glutathione transferase (GTT11) in Candida albicans

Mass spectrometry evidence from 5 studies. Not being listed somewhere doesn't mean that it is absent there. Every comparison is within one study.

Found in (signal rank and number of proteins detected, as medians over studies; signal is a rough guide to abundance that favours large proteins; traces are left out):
cultured cells; no. 1500 of 3600 (3 studies, 1200 to 2000)
bone marrow-derived macrophages (Mus musculus with Candida albicans); no. 3600 of 9300 (1 study)

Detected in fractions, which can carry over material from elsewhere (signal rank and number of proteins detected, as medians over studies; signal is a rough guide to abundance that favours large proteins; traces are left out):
cultured cells, mitochondria; no. 460 of 2000 (1 study)